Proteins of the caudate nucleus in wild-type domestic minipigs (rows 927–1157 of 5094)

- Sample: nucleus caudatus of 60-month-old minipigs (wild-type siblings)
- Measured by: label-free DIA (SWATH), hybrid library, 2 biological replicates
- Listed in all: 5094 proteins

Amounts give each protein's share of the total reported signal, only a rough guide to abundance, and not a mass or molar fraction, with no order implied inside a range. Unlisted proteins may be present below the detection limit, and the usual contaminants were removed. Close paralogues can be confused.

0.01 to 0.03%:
- A0A287A4Q2
- A0A5G2QPJ4
- A0A8W4FC15 (Ig-like domain-containing protein)
- ACADL (Long-chain specific acyl-CoA dehydrogenase, mitochondrial) [P79274]
- ACADS (Short-chain specific acyl-CoA dehydrogenase, mitochondrial) [P79273]
- ACADVL (Very long-chain specific acyl-CoA dehydrogenase, mitochondrial) [F1ST43]
- ACY1 (Aminoacylase-1) [P37111]
- ADAP1 (ArfGAP with dual PH domains 1) [F1RIX6]
- AIFM1 (Apoptosis-inducing factor 1, mitochondrial) [F1RTH3]
- AKAP5 (A-kinase anchoring protein 5) [F1SA75]
- ALDH3A2 (Aldehyde dehydrogenase family 3 member A2) [A0A287BBJ7]
- ALDH4A1 (Multifunctional fusion protein) [A0A8W4FR13]
- ANKFY1 (Rabankyrin-5) [A0A287B5D6]
- ANKS1B (Ankyrin repeat and sterile alpha motif domain containing 1B) [A0A4X1SSX6]
- ANXA11 (Annexin) [F1S2E2]
- AP1G1 (AP-1 complex subunit gamma) [F1S3C7]
- AP1M1 (AP-1 complex subunit mu-1) [A0A287AHA6]
- ARL3 (ADP-ribosylation factor-like protein 3) [Q52NJ4]
- ARL6IP5 (PRA1 family protein 3) [Q56P28]
- ATP5MK (ATP synthase membrane subunit k) [A0A4X1TQQ5]
- ATP6V1D (V-type proton ATPase subunit D) [A0A8D1QK84]
- ATP6V1G1 (V-type proton ATPase subunit G) [A0A4X1UZN2]
- BLVRA (Biliverdin reductase A) [A0A480V8U1]
- C1QBP (Complement component 1 Q subcomponent-binding protein, mitochondrial) [A0A0D5BWD2]
- CACYBP (Calcyclin-binding protein) [F1S710]
- CAD (Multifunctional protein CAD) [I3LLT2]
- CAMK4 (Calcium/calmodulin dependent protein kinase IV) [A0A286ZKQ7]
- CAPNS1 (Calpain small subunit 1) [P04574]
- CD59 (CD59 glycoprotein) [O62680]
- CEP170B (Centrosomal protein 170B) [F1S971]
- CHCHD3 (Coiled-coil-helix-coiled-coil-helix domain containing 3) [F1SNF6]
- CHL1 (Neural cell adhesion molecule L1-like protein) [A0A287ASJ8]
- CLIP2 (CAP-Gly domain containing linker protein 2) [A0A286ZX08]
- COTL1 (Coactosin-like protein) [A0A287AJU1]
- COX7A2L (Cytochrome c oxidase subunit 7A2-like, mitochondrial) [A0A4X1SP87]
- CRAT (Carnitine O-acetyltransferase) [A0A286ZRC3]
- CRYZ (Quinone oxidoreductase) [Q0MVN8]
- CTBP1 (C-terminal-binding protein 1) [A0A287AM09]
- CTNNA2 (Catenin alpha-2) [A0A287BS93]
- CTNND2 (Catenin delta 2) [A0A5G2QHN8]
- CTTN (Src substrate cortactin) [A0A5G2QWJ7]
- CUL3 (Cullin-3) [A0A287A2J9]
- CYB5R1 (cytochrome-b5 reductase) [A0A286ZXF1]
- DCLK2 (Serine/threonine-protein kinase DCLK2) [A0A286ZZZ6]
- DCTN3 (Dynactin subunit 3) [F1SEC0]
- DCTN4 (Dynactin subunit 4) [A0A4X1TB62]
- DDX39B (Spliceosome RNA helicase DDX39B) [Q29024]
- DLG2 (Discs large MAGUK scaffold protein 2) [A0A4X1U5M2]
- DMKN (Dermokine) [A0A5G2R113]
- DNAJC5 (DnaJ homolog subfamily C member 5) [A0A8W4F9U1]
- DPP10 (Dipeptidyl peptidase like 10) [A0A5G2QVG6]
- DUSP3 (Dual specificity protein phosphatase) [A0A480UG54]
- EFTUD2 (116 kDa U5 small nuclear ribonucleoprotein component) [F1RQZ9]
- EIF3A (Eukaryotic translation initiation factor 3 subunit A) [F1S4P6]
- EPHX1 (Epoxide hydrolase 1) [P79381]
- EZR (Ezrin) [F1SB42]
- F1SNX3 (Catenin alpha-2)
- FAAH (Fatty-acid amide hydrolase 1) [Q9TUI8]
- FBXL16 (F-box/LRR-repeat protein 16) [F1RG39]
- FLNC (Filamin C) [F1SMN5]
- GET3 (Guided entry of tail-anchored proteins factor 3, ATPase) [A0A8D1SZ54]
- GNAQ (Guanine nucleotide-binding protein G(q) subunit alpha) [Q2PKF4]
- GPD1L (Glycerol-3-phosphate dehydrogenase [NAD(+)]) [A0A8D0R9P0]
- GPR158 (G protein-coupled receptor 158) [A0A287BJY1]
- GRB2 (Growth factor receptor-bound protein 2) [A0A4X1UZ75]
- HAPLN4 (Hyaluronan and proteoglycan link protein 4) [A0A286ZL35]
- HARS1 (Histidine--tRNA ligase, cytoplasmic) [A0A8D2AAA4]
- HEBP1 (Heme-binding protein 1) [Q5ISC6]
- HEPACAM (Hepatic and glial cell adhesion molecule) [A0A8D1DU76]
- HIBADH (3-hydroxyisobutyrate dehydrogenase, mitochondrial) [F1SHU0]
- HP1BP3 (Heterochromatin protein 1-binding protein 3) [A0A4X1VZ89]
- HTT (Huntingtin) [F1S8N5]
- IQSEC1 (IQ motif and Sec7 domain ArfGEF 1) [A0A287BK53]
- KCNMA1 (Calcium-activated potassium channel subunit alpha-1) [O18866]
- KIF1A (plus-end-directed kinesin ATPase) [A0A5G2QWP9]
- KIF5B (Kinesin-like protein) [F1RWC5]
- LMO7 (LIM domain 7) [A0A287AFH8]
- LOC100625207 (ubiquitinyl hydrolase 1) [I3LMY9]
- MADD (MAP kinase-activating death domain protein) [A0A287B9E9]
- MAP6D1 (MAP6 domain containing 1) [A0A287B6N3]
- MAT2A (S-adenosylmethionine synthase) [D0G777]
- MTPN (Myotrophin) [K9IVW4]
- NAP1L1 (Nucleosome assembly protein 1 like 1) [F1SGD7]
- NARS1 (Asparagine--tRNA ligase, cytoplasmic) [F1S1X3]
- NCEH1 (Neutral cholesterol ester hydrolase 1) [A0A287A310]
- NDUFB6 (NADH dehydrogenase [ubiquinone] 1 beta subcomplex subunit 6) [A0A480KM09]
- NDUFS5 (NADH dehydrogenase [ubiquinone] iron-sulfur protein 5) [F1SV23]
- NDUFS7 (NADH:ubiquinone oxidoreductase core subunit S7) [A0A5G2R526]
- NECAP1 (Adaptin ear-binding coat-associated protein 1) [A0A5G2QG20]
- NHERF1 (Na(+)/H(+) exchange regulatory cofactor NHE-RF) [B8XH67]
- NUDC (Nuclear migration protein nudC) [A0A287B8R2]
- PA2G4 (Proliferation-associated protein 2G4) [A0A8D0X235]
- PCLO (Protein piccolo) [F1SBX0]
- PCYOX1 (Prenylcysteine oxidase 1) [I3L9F5]
- PDE1C (Phosphodiesterase) [A0A5G2QCY6]
- PENK (Proenkephalin-A) [A0A4X1SRN8]
- PGAM2 (Phosphoglycerate mutase) [B5KJG2]
- PGM2L1 (Phosphoglucomutase 2 like 1) [A0A4X1URL4]
- PIP4K2A (Phosphatidylinositol 5-phosphate 4-kinase type-2 alpha) [F1RVI6]
- PITPNB (Phosphatidylinositol transfer protein beta isoform) [A0A5G2QMX1]
- PLD3 (5'-3' exonuclease PLD3) [A0A287AQV3]
- PLEKHB1 (Pleckstrin homology domain containing B1) [F1SUT1]
- PLXNA1 (Plexin-A1) [A0A287A6D8]
- PLXNA4 (Plexin-A4) [A0A480W7U2]
- PNP (Purine nucleoside phosphorylase) [A0A8D1R1E7]
- PNPO (Pyridoxine-5'-phosphate oxidase) [A0A5G2Q828]
- PPME1 (Protein phosphatase methylesterase 1) [A0A5G2R744]
- PPP1R9A (Neurabin-1) [A0A286ZJP9]
- PRKCSH (Glucosidase 2 subunit beta) [F1S596]
- PRRT2 (Proline rich transmembrane protein 2) [I3LFE5]
- PSMB1 (Proteasome subunit beta) [A0A287BPP9]
- PSMC1 (26S proteasome regulatory subunit 4) [F2Z5J1]
- PSMC3 (26S proteasome regulatory subunit 6A) [A0A8W4FR49]
- PSMC5 (26S proteasome regulatory subunit 8) [P62197]
- PSMC6 (26S proteasome regulatory subunit 10B) [A0A4X1W7V1]
- PSMD1 (26S proteasome non-ATPase regulatory subunit 1) [F1SMW9]
- PTPN11 (Tyrosine-protein phosphatase non-receptor type) [A0A480LMF4]
- RANBP1 (Ran-specific GTPase-activating protein) [A0A287BA60]
- RPN1 (Dolichyl-diphosphooligosaccharide--protein glycosyltransferase subunit 1) [Q9GMB0]
- RPS11 (Small ribosomal subunit protein uS17) [F2Z4Y8]
- RPS16 (Small ribosomal subunit protein uS9) [Q29201]
- RPS4X (40S ribosomal protein S4) [A0A287B771]
- RPS8 (40S ribosomal protein S8) [F2Z5F5]
- RUVBL2 (RuvB-like helicase) [A0A481C216]
- SCAMP1 (Secretory carrier-associated membrane protein 1) [O77735]
- SDHC (Succinate dehydrogenase cytochrome b560 subunit, mitochondrial) [D0VWV4]
- SERPINB1 (Leukocyte elastase inhibitor) [M3TYG7]
- SLC12A4 (K-Cl cotransporter) [O18887]
- SLC44A2 (Choline transporter-like protein) [A0A5G2QTD4]
- SRSF4 (Serine and arginine rich splicing factor 4) [A0A287BSU8]
- STRAP (Serine-threonine kinase receptor-associated protein) [A0A4X1VAU7]
- STX12 (Syntaxin-12) [I3LHT9]
- SYNPR (Synaptoporin) [A0A480EFR8]
- TFAM (Transcription factor A, mitochondrial) [Q5D144]
- THOP1 (Thimet oligopeptidase) [A0A287AJM8]
- TJP1 (Zona occludens protein 1) [A0A287BF71]
- TMSB4 (Thymosin beta-4) [Q95274]
- TPMT (Thiopurine S-methyltransferase) [F1RUH7]
- TPT1 (Translationally-controlled tumor protein) [P61288]
- TTLL12 (Tubulin tyrosine ligase like 12) [A0A5G2QLE8]
- TUBB2A (Tubulin beta chain) [A0A287AHL4]
- TXNRD1 (Thioredoxin reductase 1, cytoplasmic) [A0A5G2RAB5]
- UCHL3 (Ubiquitin carboxyl-terminal hydrolase) [A0A8D1PXM4]
- UGGT1 (UDP-glucose ceramide glucosyltransferase-like 1) [A0A8D1UC68]
- UQCR10 (Complex III subunit 9) [Q2EN79]
- VARS1 (Valine--tRNA ligase) [A0A287BPW4]
- VPS13C (Vacuolar protein sorting 13 homolog C) [A0A5G2QD22]
- VTA1 (Vacuolar protein sorting-associated protein VTA1 homolog) [A0A287AY26]

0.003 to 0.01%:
- ABHD10 (Palmitoyl-protein thioesterase ABHD10, mitochondrial) [A0A287AL53]
- ACAD9 (Complex I assembly factor ACAD9, mitochondrial) [I3LUR5]
- ACSF2 (Medium-chain acyl-CoA ligase ACSF2, mitochondrial) [A0A287B956]
- ACSL1 (Long-chain-fatty-acid--CoA ligase) [A0A287AIP7]
- ADAM23 (ADAM metallopeptidase domain 23) [A0A5G2QEI4]
- AHNAK2 (AHNAK nucleoprotein 2) [A0A286ZXM0]
- ANXA2 (Annexin A2) [P19620]
- AP3M2 (AP-3 complex subunit mu-2) [A0A5G2R533]
- APP (Amyloid-beta precursor protein) [P79307]
- ARL8B (ADP-ribosylation factor-like protein 8B) [A0A8W4FAY4]
- ASPA (Aspartoacylase) [B1PK17]
- ATP2B3 (Calcium-transporting ATPase) [A0A5K1VCX5]
- ATP5MJ (ATP synthase membrane subunit j) [A0A8W4FBF1]
- ATXN10 (Ataxin-10) [A0A480M0G4]
- CALU (Calumenin) [A0A4X1W0N3]
- CLASP1 (CLIP-associating protein 1) [A0A8W4FP19]
- CSNK2A1 (Casein kinase II subunit alpha) [A0A4X1SPI6]
- CTNND1 (Catenin delta 1) [A0A5G2QJC4]
- CUL5 (Cullin 5) [A0A5G2R2M6]
- CYRIA (CYFIP related Rac1 interactor A) [F2Z5E7]
- DBNL (Drebrin-like protein) [F1ST81]
- DDT (D-dopachrome decarboxylase) [A0A8W4FG18]
- DDX5 (Probable ATP-dependent RNA helicase DDX5) [A0A287AHW6]
- DHRS7 (Dehydrogenase/reductase 7) [F1SSI2]
- DIRAS2 (DIRAS family GTPase 2) [A0A287AKH0]
- DNPEP (Aspartyl aminopeptidase) [A0A287B1J1]
- DYNC1I1 (Cytoplasmic dynein 1 intermediate chain 1) [A0A287AZJ1]
- ERC2 (ELKS/RAB6-interacting/CAST family member 2) [A0A8W4FDF0]
- FIS1 (Mitochondrial fission 1 protein) [A0A4X1UIB2]
- HADH (Hydroxyacyl-coenzyme A dehydrogenase, mitochondrial) [P00348]
- HIBCH (3-hydroxyisobutyryl-CoA hydrolase) [A0A5G2QLF4]
- HMGB1 (High mobility group protein B1) [P12682]
- HNRNPC (Heterogeneous nuclear ribonucleoproteins C1/C2 isoform X1) [I3LK71]
- HNRNPL (Heteroous nuclear ribonucleoprotein L) [A0A287AJX7]
- HSD17B12 (Very-long-chain 3-oxoacyl-CoA reductase) [A0A4X1SHD5]
- INPP4A (Inositol polyphosphate-4-phosphatase type I A) [A0A5G2R222]
- IQSEC2 (IQ motif and Sec7 domain ArfGEF 2) [F1RUI3]
- KPNA4 (Importin subunit alpha) [A0A4X1VC39]
- MPP2 (MAGUK p55 scaffold protein 2) [A0A287AGU8]
- MTCH1 (Mitochondrial carrier homolog 1) [F1RVS8]
- MTCL3 (MTCL family member 3) [F1S2X4]
- NAP1L4 (Nucleosome assembly protein 1-like 4) [A0A481CQ30]
- NBEA (Neurobeachin) [A0A287BJF5]
- NDRG3 (Protein NDRG2) [A0A287AM44]
- NDUFB3 (NADH dehydrogenase [ubiquinone] 1 beta subcomplex subunit 3) [A0A4X1VD84]
- NONO (Non-POU domain-containing octamer-binding protein) [A0A287BK25]
- NRAS (GTPase NRas) [Q2MJK3]
- NRXN1 (Neurexin 1) [A0A286ZYI1]
- OCIAD1 (OCIA domain-containing protein 1) [A0A8W4FAD4]
- PCCA (Propionyl-CoA carboxylase alpha chain, mitochondrial) [P0DTA4]
- PCCB (Propionyl-CoA carboxylase beta chain, mitochondrial) [P79384]
- PKP4 (Plakophilin 4) [F1RPT5]
- PLCD3 (Phosphoinositide phospholipase C) [F1RR07]
- PMM1 (Phosphomannomutase) [F1SRD8]
- PRKAR1A (cAMP-dependent protein kinase type I-alpha regulatory subunit) [P07802]
- PRPF8 (Pre-mRNA-processing-splicing factor 8) [F1RHH8]
- PSMA2 (Proteasome subunit alpha type-2) [A0A8W4FNV3]
- PSMD13 (26S proteasome non-ATPase regulatory subunit 13) [A0A4X1VZI2]
- PSMD5 (26S proteasome non-ATPase regulatory subunit 5) [A0A4X1UT36]
- PYCR3 (Pyrroline-5-carboxylate reductase) [A0A287A3W3]
- RAB33B (small monomeric GTPase) [A0A4X1VH23]
- RAB3B (small monomeric GTPase) [F1S6G3]
- RAB3GAP2 (RAB3 GTPase activating non-catalytic protein subunit 2) [A0A287BB18]
- RALGAPA1 (Ral GTPase activating protein catalytic subunit alpha 1) [A0A5G2QAH7]
- RARS1 (Arginine--tRNA ligase, cytoplasmic) [F1RR89]
- RBM12B (RNA-binding protein 12B) [A0A287BFR0]
- RHOT1 (Mitochondrial Rho GTPase) [A0A5G2R0F8]
- RPLP2 (Large ribosomal subunit protein P2) [F1RYZ0]
- RUVBL1 (RuvB-like helicase) [F1SPF6]
- SFPQ (Splicing factor proline and glutamine rich) [A0A287A4F2]
- SGTA (Small glutamine-rich tetratricopeptide repeat-containing protein alpha) [A0A287A1V6]
- SLC25A25 (Solute carrier family 25 member 25) [A0A287BMS9]
- SLK (non-specific serine/threonine protein kinase) [A0A287APG0]
- STAT1 (Signal transducer and activator of transcription 1) [Q764M5]
- SYT12 (Synaptotagmin-12) [I3LK76]
- TKFC (Triokinase/FMN cyclase) [F1RKQ4]
- TMEM30A (Cell cycle control protein) [A0A287A5T0]
- TNIK (non-specific serine/threonine protein kinase) [A0A287BA39]
- TOLLIP (Toll-interacting protein) [A0A287A3T1]
- UBA6 (Ubiquitin-like modifier-activating enzyme 6) [A0A287BRW8]
- UBE2O ((E3-independent) E2 ubiquitin-conjugating enzyme) [A0A287B778]
- UQCRH (Cytochrome b-c1 complex subunit 6) [F1S3W0]
- USO1 (General vesicular transport factor p115) [F1RYU9]